== TOR1AIP2 Torsin 1A interacting protein 2 in Sus scrofa ==

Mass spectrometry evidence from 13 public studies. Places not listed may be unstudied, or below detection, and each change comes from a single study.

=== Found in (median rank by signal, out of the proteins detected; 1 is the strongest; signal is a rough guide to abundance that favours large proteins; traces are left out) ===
- ileum — no. 990 of 3300 (1 study)
- stomach pylorus — no. 990 of 3000 (1 study)
- jejunum — no. 1400 of 3500 (1 study)
- anterior pituitary cells — no. 2000 of 6400 (1 study)
- pancreatic ductal organoids — no. 2300 of 8300 (1 study)
- cecum — no. 1600 of 3500 (1 study)
- kidney — no. 1600 of 3300 (1 study)
- pituitary gland — no. 2200 of 6400 (1 study)
- granulosa cells — no. 2100 of 3700 (2 studies)
- liver — no. 2600 of 5600 (1 study)
- heart left ventricle — no. 2300 of 3500 (1 study)
- pancreas — no. 3200 of 6500 (2 studies, 2700 to 3800)
- endometrium — no. 3300 of 5100 (1 study)
- left ventricle — no. 3400 of 5000 (1 study)
- right atrium — no. 3600 of 5200 (1 study)
- left atrium — no. 3600 of 5200 (1 study)